# Myb/SANT-like DNA-binding domain-containing protein 7 (MSANTD7) in Homo sapiens

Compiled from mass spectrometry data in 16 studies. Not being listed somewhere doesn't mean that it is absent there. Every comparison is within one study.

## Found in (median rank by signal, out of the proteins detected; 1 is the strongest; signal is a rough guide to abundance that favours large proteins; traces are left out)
CD4+ T cells — no. 3600 of 7700 (1 study)
MIA PaCa-2 cells — no. 4100 of 8600 (1 study)
Flp-In T-REx 293 cells — no. 5200 of 8300 (1 study)
iPSC-derived cardiomyocytes — no. 7200 of 11000 (1 study)

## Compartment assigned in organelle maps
nucleus — HEK293 cells

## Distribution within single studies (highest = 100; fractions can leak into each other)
HCC2157 cells 100, SUM185PE cells 89, HCC1599 cells 81, HCC1937 cells 65, down to MDA-MB-468 cells 44

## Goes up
ancestral SARS-CoV-2 (7 days) vs UV-inactivated ancestral virus [human Calu-3 lung adenocarcinoma cells]: 1.4x (n=3)
hypoxia (1% O2, 1 week) vs normoxia (21% O2) [human HEK293 wild-type cells]: 3.9x (n=3)
doxycycline-induced SPG7 E409Q vs uninduced (DMSO) [human HEK cells with inducible His-tagged SPG7]: 2.1x (n=5)
day 7 of neuronal induction vs undifferentiated iPSCs [human iPSC-derived cells carrying doxycycline-inducible NGN2, cultured feeder-free]: quantified only in Day 7 neurons (n=3)
day 3 of neuronal differentiation vs undifferentiated iPSCs [human KOLF2.1J iPSCs differentiated into neurons in culture]: 3.8x (n=5)
day 7 of neuronal differentiation vs undifferentiated iPSCs [human KOLF2.1J iPSCs differentiated into neurons in culture]: 3.7x (n=5)
day 10 of neuronal differentiation vs undifferentiated iPSCs [human KOLF2.1J iPSCs differentiated into neurons in culture]: 3.8x (n=5)
day 14 of neuronal differentiation vs undifferentiated iPSCs [human KOLF2.1J iPSCs differentiated into neurons in culture]: 2.9x (n=5); this study has 2 more such comparisons
large cell neuroendocrine carcinoma vs adenocarcinoma [early-stage non-small cell lung cancer tumours]: 2.3x (n=10)
temozolomide for 6 days vs untreated [human U251 glioblastoma cells under continuous temozolomide treatment]: 4.9x (n=5)
temozolomide for 10 days vs untreated [human U251 glioblastoma cells under continuous temozolomide treatment]: 2.6x (n=5)
temozolomide for 13 days vs untreated [human U251 glioblastoma cells under continuous temozolomide treatment]: 1.9x (n=5)

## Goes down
chronic heat stress 39 °C for 4 days vs 37 °C, Hsp90β knockout [human HEK293T cells]: 1.8x (n=3)

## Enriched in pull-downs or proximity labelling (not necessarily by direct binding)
PLK1-3HA pull-down vs control pull-down [anti-HA pull-downs from human cultured cells arrested in mitosis with nocodazole and treated with BI-2536]: quantified only in PLK1-3HA (n=6)
eGFP-FAN1 pull-down vs parental cells without GFP-FAN1 [GFP-Trap pull-downs from nuclear-enriched extracts of human HEK293 Flp-In T-REx cells]: quantified only in eGFP-FAN1 bait (n=4)